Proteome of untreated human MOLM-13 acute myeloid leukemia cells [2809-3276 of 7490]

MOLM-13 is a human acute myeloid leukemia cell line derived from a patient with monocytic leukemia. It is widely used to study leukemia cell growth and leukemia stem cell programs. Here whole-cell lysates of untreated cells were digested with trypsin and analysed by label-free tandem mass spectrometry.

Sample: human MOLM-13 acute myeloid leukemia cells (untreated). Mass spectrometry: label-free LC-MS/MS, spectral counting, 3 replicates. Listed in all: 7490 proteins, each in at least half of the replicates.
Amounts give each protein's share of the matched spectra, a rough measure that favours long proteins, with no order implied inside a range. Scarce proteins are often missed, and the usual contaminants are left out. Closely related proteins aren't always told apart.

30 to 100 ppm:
* Iron-sulfur clusters transporter ABCB7, mitochondrial (ABCB7)
* ATP-binding cassette sub-family C member 4 (ABCC4)
* Palmitoyl-protein thioesterase ABHD10, mitochondrial (ABHD10)
* BRISC complex subunit Abraxas 2 (ABRAXAS2)
* Peroxisomal acyl-coenzyme A oxidase 3 (ACOX3)
* Actin-related protein 5 (ACTR5)
* Disintegrin and metalloproteinase domain-containing protein 9 (ADAM9)
* ATPase family gene 2 protein homolog A (AFG2A)
* Aldo-keto reductase family 1 member B1 (AKR1B1)
* RAC-alpha serine/threonine-protein kinase (AKT1)
* Methylmalonate-semialdehyde/malonate-semialdehyde dehydrogenase [acylating], mitochondrial (ALDH6A1)
* Ankyrin repeat domain-containing protein 18A (ANKRD18A)
* Ankyrin repeat domain-containing protein 27 (ANKRD27)
* tRNA endonuclease ANKZF1 (ANKZF1)
* AP-1 complex subunit sigma-1A (AP1S1)
* Serine/threonine-protein kinase A-Raf (ARAF)
* ADP-ribosylation factor 5 (ARF5)
* Arfaptin-1 (ARFIP1)
* Arginine and glutamate-rich protein 1 (ARGLU1)
* Rho guanine nucleotide exchange factor 10 (ARHGEF10)
* AT-rich interactive domain-containing protein 1B (ARID1B)
* Activating signal cointegrator 1 complex subunit 2 (ASCC2)
* Histone chaperone ASF1A (ASF1A)
* Histone chaperone ASF1B (ASF1B)
* Putative Polycomb group protein ASXL3 (ASXL3)
* Atlastin-2 (ATL2)
* ATP synthase F(0) complex subunit k, mitochondrial (ATP5MK)
* V-type proton ATPase 116 kDa subunit a 2 (ATP6V0A2)
* Serine/threonine-protein kinase ATR (ATR)
* Attractin (ATRN)
* Brain acid soluble protein 1 (BASP1)
* Biogenesis of lysosome-related organelles complex 1 subunit 2 (BLOC1S2)
* BolA-like protein 2 (BOLA2)
* Golgi-resident adenosine 3',5'-bisphosphate 3'-phosphatase (BPNT2)
* Breast cancer type 2 susceptibility protein (BRCA2)
* BSD domain-containing protein 1 (BSDC1)
* C2 domain-containing protein 5 (C2CD5)
* Splicing factor C9orf78 (C9orf78)
* Splicing factor Cactin (CACTIN)
* F-actin-capping protein subunit alpha-2 (CAPZA2)
* Caspase-2 (CASP2)
* Caspase-8 (CASP8)
* E3 ubiquitin-protein ligase CBL (CBL)
* Coiled-coil domain-containing protein 180 (CCDC180)
* G2/mitotic-specific cyclin-B1 (CCNB1)
* Copper chaperone for superoxide dismutase (CCS)
* CMRF35-like molecule 8 (CD300A)
* Myeloid cell surface antigen CD33 (CD33)
* Cyclin-dependent kinase 5 (CDK5)
* Cyclin-dependent kinase 9 (CDK9)
* Cadherin EGF LAG seven-pass G-type receptor 1 (CELSR1)
* Centrosome-associated protein CEP250 (CEP250)
* Centrin-2 (CETN2)
* Cilia- and flagella-associated protein 20 (CFAP20)
* Cilia- and flagella-associated protein 298 (CFAP298)
* Craniofacial development protein 1 (CFDP1)
* Mitochondrial intermembrane space import and assembly protein 40 (CHCHD4)
* Protein cholesin (CHLSN)
* Charged multivesicular body protein 4b (CHMP4B)
* Calcineurin B homologous protein 1 (CHP1)
* Carbohydrate sulfotransferase 4 (CHST4)
* Cytochrome c oxidase assembly factor 7 (COA7)
* Conserved oligomeric Golgi complex subunit 1 (COG1)
* Conserved oligomeric Golgi complex subunit 4 (COG4)
* Conserved oligomeric Golgi complex subunit 5 (COG5)
* Collagen alpha-1(II) chain (COL2A1)
* COMM domain-containing protein 1 (COMMD1)
* COP9 signalosome complex subunit 9 (COPS9)
* Probable serine carboxypeptidase CPVL (CPVL)
* Cartilage-associated protein (CRTAP)
* CTP synthase 2 (CTPS2)
* Protein CUSTOS (CUSTOS)
* NADH-cytochrome b5 reductase 1 (CYB5R1)
* CXXC motif containing zinc binding protein (CZIB)
* Lipoamide acyltransferase component of branched-chain alpha-keto acid dehydrogenase complex, mitochondrial (DBT)
* DDB1- and CUL4-associated factor 7 (DCAF7)
* Dynactin subunit 4 (DCTN4)
* Protein DDI1 homolog 2 (DDI2)
* Probable ATP-dependent RNA helicase DDX41 (DDX41)
* Probable ATP-dependent RNA helicase DDX60-like (DDX60L)
* DENN domain-containing protein 1C (DENND1C)
* Microprocessor complex subunit DGCR8 (DGCR8)
* 7-dehydrocholesterol reductase (DHCR7)
* ATP-dependent RNA helicase DHX33 (DHX33)
* ATP-dependent DNA/RNA helicase DHX36 (DHX36)
* Probable ATP-dependent RNA helicase DHX37 (DHX37)
* Putative ATP-dependent RNA helicase DHX57 (DHX57)
* DIS3-like exonuclease 2 (DIS3L2)
* Disks large-associated protein 4 (DLGAP4)
* DmX-like protein 2 (DMXL2)
* Dynein axonemal heavy chain 14 (DNAH14)
* Dynein axonemal heavy chain 2 (DNAH2)
* Dynein axonemal heavy chain 7 (DNAH7)
* DnaJ homolog subfamily C member 10 (DNAJC10)
* DnaJ homolog subfamily C member 5 (DNAJC5)
* Dynein heavy chain domain-containing protein 1 (DNHD1)
* Dedicator of cytokinesis protein 3 (DOCK3)
* Dedicator of cytokinesis protein 4 (DOCK4)
* Protein Dr1 (DR1)
* D-aminoacyl-tRNA deacylase 1 (DTD1)
* Cytoplasmic dynein 1 light intermediate chain 2 (DYNC1LI2)
* Nondiscriminating glutamyl-tRNA synthetase EARS2, mitochondrial (EARS2)
* Receptor-binding cancer antigen expressed on SiSo cells (EBAG9)
* 3-beta-hydroxysteroid-Delta(8),Delta(7)-isomerase (EBP)
* EH domain-binding protein 1-like protein 1 (EHBP1L1)
* Engulfment and cell motility protein 2 (ELMO2)
* Elongin-A (ELOA)
* Very long chain fatty acid elongase 7 (ELOVL7)
* Elongator complex protein 2 (ELP2)
* Ribosomal RNA small subunit methyltransferase NEP1 (EMG1)
* Echinoderm microtubule-associated protein-like 2 (EML2)
* Protein 4.1 (EPB41)
* Epoxide hydrolase 1 (EPHX1)
* Epsin-1 (EPN1)
* Epiplakin (EPPK1)
* DNA excision repair protein ERCC-5 (ERCC5)
* Protein EVI2B (EVI2B)
* Exocyst complex component 3 (EXOC3)
* Exocyst complex component 5 (EXOC5)
* Exocyst complex component 7 (EXOC7)
* Exosome complex component RRP40 (EXOSC3)
* Exosome complex component RRP43 (EXOSC8)
* Exophilin-5 (EXPH5)
* Fatty-acid amide hydrolase 1 (FAAH)
* Protein FAM136A (FAM136A)
* Protein FAM3C (FAM3C)
* Protocadherin Fat 3 (FAT3)
* Tyrosine-protein kinase Fes/Fps (FES)
* Peptidyl-prolyl cis-trans isomerase FKBP2 (FKBP2)
* Receptor-type tyrosine-protein kinase FLT3 (FLT3)
* Protein FRG1 (FRG1)
* tRNA (cytidine(32)/guanosine(34)-2'-O)-methyltransferase (FTSJ1)
* Tissue alpha-L-fucosidase (FUCA1)
* Plasma alpha-L-fucosidase (FUCA2)
* Frataxin, mitochondrial (FXN)
* RNA-binding protein FXR2 (FXR2)
* GA-binding protein alpha chain (GABPA)
* UDP-glucose 4-epimerase (GALE)
* H/ACA ribonucleoprotein complex subunit 1 (GAR1)
* Glutamate--cysteine ligase catalytic subunit (GCLC)
* GH3 domain-containing protein (GHDC)
* Glucose-induced degradation protein 8 homolog (GID8)
* ARF GTPase-activating protein GIT1 (GIT1)
* Mannose-1-phosphate guanylyltransferase catalytic subunit beta (GMPPB)
* Guanine nucleotide-binding protein G(q) subunit alpha (GNAQ)
* Bifunctional UDP-N-acetylglucosamine 2-epimerase/N-acetylmannosamine kinase (GNE)
* Dihydroxyacetone phosphate acyltransferase (GNPAT)
* Golgi-associated PDZ and coiled-coil motif-containing protein (GOPC)
* Glycerophosphocholine phosphodiesterase GPCPD1 (GPCPD1)
* G-protein-signaling modulator 3 (GPSM3)
* General transcription factor IIH subunit 1 (GTF2H1)
* General transcription factor 3C polypeptide 2 (GTF3C2)
* GTP-binding protein 1 (GTPBP1)
* GTP-binding protein 10 (GTPBP10)
* HAUS augmin-like complex subunit 6 (HAUS6)
* HAUS augmin-like complex subunit 8 (HAUS8)
* Protein deacetylase HDAC6 (HDAC6)
* Haloacid dehalogenase-like hydrolase domain-containing protein 2 (HDHD2)
* Probable helicase with zinc finger domain (HELZ)
* Huntingtin-interacting protein 1 (HIP1)
* Transcription factor HIVEP2 (HIVEP2)
* Signal peptide peptidase (HM13)
* High mobility group nucleosome-binding domain-containing protein 5 (HMGN5)
* Homer protein homolog 3 (HOMER3)
* Hydroxysteroid dehydrogenase-like protein 2 (HSDL2)
* Heat shock factor protein 1 (HSF1)
* Heat shock-related 70 kDa protein 2 (HSPA2)
* Inhibitor of nuclear factor kappa-B kinase-interacting protein (IKBIP)
* U3 small nucleolar ribonucleoprotein protein IMP3 (IMP3)
* Phosphatidylinositol 3,4,5-trisphosphate 5-phosphatase 2 (INPPL1)
* Integrator complex subunit 11 (INTS11)
* Integrator complex subunit 14 (INTS14)
* Importin-8 (IPO8)
* Interleukin-1 receptor-associated kinase 4 (IRAK4)
* Integrin alpha-2 (ITGA2)
* Jupiter microtubule associated homolog 2 (JPT2)
* Transcription factor JunD (JUND)
* Histone acetyltransferase KAT7 (KAT7)
* Katanin-interacting protein (KATNIP)
* Kelch repeat and BTB domain-containing protein 11 (KBTBD11)
* E3 ubiquitin-protein ligase KCMF1 (KCMF1)
* BTB/POZ domain-containing protein KCTD9 (KCTD9)
* Lysine-specific histone demethylase 2 (KDM1B)
* Lysine-specific demethylase 3A (KDM3A)
* Lysine-specific demethylase 5C (KDM5C)
* Uncharacterized protein KIAA0930 (KIAA0930)
* Kinesin-like protein KIF26B (KIF26B)
* DNA/RNA-binding protein KIN17 (KIN)
* KRR1 small subunit processome component homolog (KRR1)
* Kynurenine--oxoglutarate transaminase 3 (KYAT3)
* L-2-hydroxyglutarate dehydrogenase, mitochondrial (L2HGDH)
* Laminin subunit alpha-1 (LAMA1)
* Laminin subunit alpha-3 (LAMA3)
* Ragulator complex protein LAMTOR1 (LAMTOR1)
* Lysophosphatidylcholine acyltransferase 1 (LPCAT1)
* Prolow-density lipoprotein receptor-related protein 1 (LRP1)
* Low-density lipoprotein receptor-related protein 1B (LRP1B)
* Alpha-2-macroglobulin receptor-associated protein (LRPAP1)
* E3 ubiquitin-protein ligase LRSAM1 (LRSAM1)
* Lymphocyte-specific protein 1 (LSP1)
* E3 ubiquitin-protein ligase listerin (LTN1)
* Protein LTV1 homolog (LTV1)
* Putative RNA-binding protein Luc7-like 1 (LUC7L)
* Lysophospholipase-like protein 1 (LYPLAL1)
* Dual specificity mitogen-activated protein kinase kinase 1 (MAP2K1)
* MAP7 domain-containing protein 1 (MAP7D1)
* MAP/microtubule affinity-regulating kinase 3 (MARK3)
* Methionine--tRNA ligase, mitochondrial (MARS2)
* Methyl-CpG-binding domain protein 2 (MBD2)
* Membrane-bound acylglycerophosphatidylinositol O-acyltransferase MBOAT7 (MBOAT7)
* Mediator of RNA polymerase II transcription subunit 13-like (MED13L)
* Mediator of RNA polymerase II transcription subunit 15 (MED15)
* eEF1A lysine and N-terminal methyltransferase (METTL13)
* Mitofusin-2 (MFN2)
* Alpha-1,3-mannosyl-glycoprotein 2-beta-N-acetylglucosaminyltransferase (MGAT1)
* Mitochondrial genome maintenance exonuclease 1 (MGME1)
* Muskelin (MKLN1)
* Methylmalonyl-CoA mutase, mitochondrial (MMUT)
* Protein MON2 homolog (MON2)
* MORC family CW-type zinc finger protein 3 (MORC3)
* 55 kDa erythrocyte membrane protein (MPP1)
* Large ribosomal subunit protein mL43 (MRPL43)
* Large ribosomal subunit protein mL46 (MRPL46)
* Large ribosomal subunit protein mL49 (MRPL49)
* Large ribosomal subunit protein mL54 (MRPL54)
* Small ribosomal subunit protein mS40 (MRPS18B)
* Small ribosomal subunit protein mS26 (MRPS26)
* Membrane-spanning 4-domains subfamily A member 3 (MS4A3)
* RNA-binding protein Musashi homolog 2 (MSI2)
* Mitochondrial peptide methionine sulfoxide reductase (MSRA)
* Cytochrome c oxidase subunit 1 (MT-CO1)
* Metallothionein-1X (MT1X)
* Mitochondrial fission process protein 1 (MTFP1)
* Myotubularin (MTM1)
* 5-taurinomethyluridine-[tRNA] synthase subunit MTO1, mitochondrial (MTO1)
* Serine/threonine-protein kinase mTOR (MTOR)
* Mucin-5B (MUC5B)
* Mevalonate kinase (MVK)
* NEDD4-binding protein 1 (N4BP1)
* Nucleus accumbens-associated protein 1 (NACC1)
* NAD kinase 2, mitochondrial (NADK2)
* H/ACA ribonucleoprotein complex non-core subunit NAF1 (NAF1)
* Nck-associated protein 1-like (NCKAP1L)
* Neuronal calcium sensor 1 (NCS1)
* Nucleoporin NDC1 (NDC1)
* Nuclear distribution protein nudE homolog 1 (NDE1)
* NADH dehydrogenase [ubiquinone] 1 alpha subcomplex subunit 7 (NDUFA7)
* NADH dehydrogenase [ubiquinone] 1 beta subcomplex subunit 3 (NDUFB3)
* NADH dehydrogenase [ubiquinone] 1 beta subcomplex subunit 6 (NDUFB6)
* NADH dehydrogenase [ubiquinone] iron-sulfur protein 6, mitochondrial (NDUFS6)
* Nebulin (NEB)
* Negative elongation factor C/D (NELFCD)
* Nuclear factor related to kappa-B-binding protein (NFRKB)
* NFU1 iron-sulfur cluster scaffold homolog, mitochondrial (NFU1)
* NIF3-like protein 1 (NIF3L1)
* Ninein (NIN)
* 60S ribosome subunit biogenesis protein NIP7 homolog (NIP7)
* NF-kappa-B-repressing factor (NKRF)
* Nucleolar MIF4G domain-containing protein 1 (NOM1)
* Ribosome biogenesis protein NOP53 (NOP53)
* protein ALEX GNASL (NP_000507.1)
* probable E3 ubiquitin-protein ligase HECTD4 (NP_001103132.3)
* fer-1-like protein 5 (NP_001106853.1)
* zinc finger protein 469 (NP_001120936.1)
* ankyrin repeat domain-containing protein 18B (NP_001231681.1)
* dynein heavy chain 11, axonemal (NP_003768.2)
* Nucleobindin-1 (NUCB1)
* NudC domain-containing protein 3 (NUDCD3)
* Nucleoporin p58/p45 (NUP58)
* Prolyl 3-hydroxylase OGFOD1 (OGFOD1)
* 5-oxoprolinase (OPLAH)
* Origin recognition complex subunit 3 (ORC3)
* Origin recognition complex subunit 4 (ORC4)
* Protein OS-9 (OS9)
* Oligosaccharyltransferase complex subunit OSTC (OSTC)
* Polyadenylate-binding protein-interacting protein 1 (PAIP1)
* Protein mono-ADP-ribosyltransferase PARP4 (PARP4)
* PAX3- and PAX7-binding protein 1 (PAXBP1)
* PAX-interacting protein 1 (PAXIP1)
* Pre-B-cell leukemia transcription factor-interacting protein 1 (PBXIP1)
* Propionyl-CoA carboxylase alpha chain, mitochondrial (PCCA)
* PCI domain-containing protein 2 (PCID2)
* Choline-phosphate cytidylyltransferase A (PCYT1A)
* Pyruvate dehydrogenase protein X component, mitochondrial (PDHX)
* PDZ and LIM domain protein 7 (PDLIM7)
* Pyruvate dehydrogenase phosphatase regulatory subunit, mitochondrial (PDPR)
* Chronophin (PDXP)
* Protein pelota homolog (PELO)
* Peroxisomal membrane protein 11B (PEX11B)
* Peroxisomal biogenesis factor 19 (PEX19)
* Probable phosphoglycerate mutase 4 (PGAM4)
* Putative phospholipase B-like 2 (PLBD2)
* 1-phosphatidylinositol 4,5-bisphosphate phosphodiesterase beta-1 (PLCB1)
* 1-phosphatidylinositol 4,5-bisphosphate phosphodiesterase beta-3 (PLCB3)
* Procollagen-lysine,2-oxoglutarate 5-dioxygenase 1 (PLOD1)
* Plexin-B2 (PLXNB2)
* Mismatch repair endonuclease PMS2 (PMS2)
* DNA polymerase epsilon subunit 4 (POLE4)
* DNA-directed RNA polymerase III subunit RPC5 (POLR3E)
* Phostensin (PPP1R18)
* Protein phosphatase inhibitor 2 (PPP1R2)
* Protein regulator of cytokinesis 1 (PRC1)
* Lysosomal Pro-X carboxypeptidase (PRCP)
* Mitochondrial ribonuclease P catalytic subunit (PRORP)
* 26S proteasome non-ATPase regulatory subunit 10 (PSMD10)
* 26S proteasome non-ATPase regulatory subunit 9 (PSMD9)
* Phosphoserine phosphatase (PSPH)
* Proline-serine-threonine phosphatase-interacting protein 2 (PSTPIP2)
* Phosphatidylinositol 3,4,5-trisphosphate 3-phosphatase and dual-specificity protein phosphatase PTEN (PTEN)
* Protein tyrosine phosphatase type IVA 2 (PTP4A2)
* Serine/threonine-protein phosphatase 2A activator (PTPA)
* Tyrosine-protein phosphatase non-receptor type 12 (PTPN12)
* Tyrosine-protein phosphatase non-receptor type 13 (PTPN13)
* Tyrosine-protein phosphatase non-receptor type 2 (PTPN2)
* Receptor-type tyrosine-protein phosphatase alpha (PTPRA)
* Receptor-type tyrosine-protein phosphatase eta (PTPRJ)
* Putative peptidyl-tRNA hydrolase PTRHD1 (PTRHD1)
* Pumilio homolog 2 (PUM2)
* Glutaminyl-peptide cyclotransferase-like protein (QPCTL)
* Sulfhydryl oxidase 1 (QSOX1)
* Ras-related protein Rab-35 (RAB35)
* Rab GTPase-binding effector protein 1 (RABEP1)
* Rap guanine nucleotide exchange factor 2 (RAPGEF2)
* Rap guanine nucleotide exchange factor 6 (RAPGEF6)
* RB1-inducible coiled-coil protein 1 (RB1CC1)
* RNA-binding protein 34 (RBM34)
* Raftlin (RFTN1)
* Ral guanine nucleotide dissociation stimulator-like 2 (RGL2)
* 2-5A-dependent ribonuclease (RNASEL)
* RING finger protein 214 (RNF214)
* E3 ubiquitin-protein ligase RNF31 (RNF31)
* mRNA cap guanine-N(7) methyltransferase (RNMT)
* Protein XRP2 (RP2)
* RNA polymerase II-associated protein 1 (RPAP1)
* Ribosome production factor 1 (RPF1)
* Ribonuclease P protein subunit p25 (RPP25)
* Ribonuclease P protein subunit p40 (RPP40)
* Regulation of nuclear pre-mRNA domain-containing protein 1A (RPRD1A)
* Pseudouridylate synthase RPUSD2 (RPUSD2)
* Ribonucleoside-diphosphate reductase subunit M2 B (RRM2B)
* RRP15-like protein (RRP15)
* Ribosomal RNA-processing protein 8 (RRP8)
* Arginine/serine-rich coiled-coil protein 2 (RSRC2)
* Reticulon-3 (RTN3)
* Runt-related transcription factor 2 (RUNX2)
* RWD domain-containing protein 1 (RWDD1)
* Ryanodine receptor 2 (RYR2)
* Ryanodine receptor 3 (RYR3)
* Sterile alpha motif domain-containing protein 9 (SAMD9)
* SAP30-binding protein (SAP30BP)
* SAM and SH3 domain-containing protein 1 (SASH1)
* Ribosome maturation protein SBDS (SBDS)
* Secretory carrier-associated membrane protein 2 (SCAMP2)
* Protein transport protein Sec61 subunit gamma (SEC61G)
* Nucleoporin SEH1 (SEH1L)
* Serpin H1 (SERPINH1)
* Histone-lysine N-methyltransferase SETD1A (SETD1A)
* SH3 and multiple ankyrin repeat domains protein 2 (SHANK2)
* SH3KBP1-binding protein 1 (SHKBP1)
* Spindle and kinetochore-associated protein 3 (SKA3)
* Mitochondrial ornithine transporter 1 (SLC25A15)
* Mitochondrial adenyl nucleotide antiporter SLC25A24 (SLC25A24)
* Chloride anion exchanger (SLC26A3)
* Long-chain fatty acid transport protein 2 (SLC27A2)
* Solute carrier family 2, facilitated glucose transporter member 1 (SLC2A1)
* Solute carrier family 2, facilitated glucose transporter member 3 (SLC2A3)
* Metal cation symporter ZIP14 (SLC39A14)
* Zinc transporter SLC39A7 (SLC39A7)
* Schlafen family member 11 (SLFN11)
* Mothers against decapentaplegic homolog 2 (SMAD2)
* Nonsense-mediated mRNA decay factor SMG8 (SMG8)
* Nonsense-mediated mRNA decay factor SMG9 (SMG9)
* Sphingomyelin phosphodiesterase 4 (SMPD4)
* Spermine synthase (SMS)
* U4/U6.U5 small nuclear ribonucleoprotein 27 kDa protein (SNRNP27)
* U1 small nuclear ribonucleoprotein C (SNRPC)
* Sterol O-acyltransferase 1 (SOAT1)
* Signal peptidase complex subunit 3 (SPCS3)
* Msx2-interacting protein (SPEN)
* Maspardin (SPG21)
* Transcription factor PU.1 (SPI1)
* SLIT-ROBO Rho GTPase-activating protein 2 (SRGAP2)
* Serine/arginine-rich splicing factor 4 (SRSF4)
* Soluble scavenger receptor cysteine-rich domain-containing protein SSC5D (SSC5D)
* Cohesin subunit SA-1 (STAG1)
* Signal transducing adapter molecule 1 (STAM)
* StAR-related lipid transfer protein 9 (STARD9)
* Signal transducer and activator of transcription 6 (STAT6)
* Double-stranded RNA-binding protein Staufen homolog 1 (STAU1)
* Spermatid perinuclear RNA-binding protein (STRBP)
* Syntaxin-10 (STX10)
* SURP and G-patch domain-containing protein 1 (SUGP1)
* ATP-dependent RNA helicase SUPV3L1, mitochondrial (SUPV3L1)
* Synaptophysin-like protein 1 (SYPL1)
* TGF-beta-activated kinase 1 and MAP3K7-binding protein 1 (TAB1)
* Translational activator of cytochrome c oxidase 1 (TACO1)
* TBC1 domain family member 13 (TBC1D13)
* TBC1 domain family member 9B (TBC1D9B)
* FAST kinase domain-containing protein 4 (TBRG4)
* V-type proton ATPase 116 kDa subunit a 3 (TCIRG1)
* Telomere length regulation protein TEL2 homolog (TELO2)
* Terminal nucleotidyltransferase 4B (TENT4B)
* Telomeric repeat-binding factor 2 (TERF2)
* Telomeric repeat-binding factor 2-interacting protein 1 (TERF2IP)
* Methylcytosine dioxygenase TET1 (TET1)
* Methylcytosine dioxygenase TET2 (TET2)
* Dimethyladenosine transferase 2, mitochondrial (TFB2M)
* Alpha-globin transcription factor CP2 (TFCP2)
* Transforming growth factor beta-1 proprotein (TGFB1)
* tRNA (32-2'-O)-methyltransferase regulator THADA (THADA)
* tRNA (guanine(6)-N(2))-methyltransferase THUMP3 (THUMPD3)
* Transducin-like enhancer protein 3 (TLE3)
* Serine/threonine-protein kinase tousled-like 1 (TLK1)
* Transmembrane emp24 domain-containing protein 5 (TMED5)
* Protein TMED8 (TMED8)
* Transmembrane protein 43 (TMEM43)
* Protein disulfide-isomerase TMX3 (TMX3)
* Torsin-1A (TOR1A)
* Torsin-1A-interacting protein 2 (TOR1AIP2)
* Trafficking protein particle complex subunit 8 (TRAPPC8)
* tRNA (guanine(37)-N(1))-methyltransferase (TRMT5)
* Tuberin (TSC2)
* Tetratricopeptide repeat protein 7A (TTC7A)
* Dual specificity protein kinase TTK (TTK)
* Terminal uridylyltransferase 7 (TUT7)
* Thioredoxin reductase 2, mitochondrial (TXNRD2)
* Ubiquitin-associated domain-containing protein 2 (UBAC2)
* Ubiquitin-conjugating enzyme E2 C (UBE2C)
* Ubiquitin-conjugating enzyme E2 T (UBE2T)
* Ubiquitin-protein ligase E3C (UBE3C)
* Upstream-binding protein 1 (UBP1)
* Ubiquilin-2 (UBQLN2)
* E3 ubiquitin-protein ligase UBR2 (UBR2)
* UDP-glucose 6-dehydrogenase (UGDH)
* Protein unc-119 homolog B (UNC119B)
* Protein unc-79 homolog (UNC79)
* Cytochrome b-c1 complex subunit 6, mitochondrial (UQCRH)
* Nucleolar pre-ribosomal-associated protein 1 (URB1)
* Ubiquitin carboxyl-terminal hydrolase 3 (USP3)
* Ubiquitin carboxyl-terminal hydrolase 4 (USP4)
* Ubiquitin carboxyl-terminal hydrolase 48 (USP48)
* rRNA-processing protein UTP23 homolog (UTP23)
* Something about silencing protein 10 (UTP3)
* U3 small nucleolar RNA-associated protein 4 homolog (UTP4)
* Vesicle-associated membrane protein 7 (VAMP7)
* Vesicle-associated membrane protein-associated protein B/C (VAPB)
* Intermembrane lipid transfer protein VPS13D (VPS13D)
* Vacuolar protein sorting-associated protein 33B (VPS33B)
* Vacuolar protein sorting-associated protein 52 homolog (VPS52)
* Serine/threonine-protein kinase VRK3 (VRK3)
* WASH complex subunit 2C (WASHC2C)
* WD repeat and FYVE domain-containing protein 1 (WDFY1)
* Protein Wiz (WIZ)
* Xin actin-binding repeat-containing protein 1 (XIRP1)
* Xin actin-binding repeat-containing protein 2 (XIRP2)
* protein capicua homolog (XP_003403527.1)
* uncharacterized protein LOC100287171 (XP_003960487.1)
* peptidyl-prolyl cis-trans isomerase A-like (XP_003960579.1)
* 5'-3' exoribonuclease 1 (XRN1)
* Tyrosine--tRNA ligase, mitochondrial (YARS2)
* 3'-5' RNA helicase YTHDC2 (YTHDC2)
* Zinc finger CCCH domain-containing protein 4 (ZC3H4)
* AN1-type zinc finger protein 1 (ZFAND1)
* E3 ubiquitin-protein ligase ZFP91 (ZFP91)
* Zinc finger MYM-type protein 2 (ZMYM2)
* Zinc finger protein 185 (ZNF185)
* Zinc finger protein 318 (ZNF318)
* Zinc-regulated GTPase metalloprotein activator 1F (ZNG1F/ZNG1A/ZNG1B/…)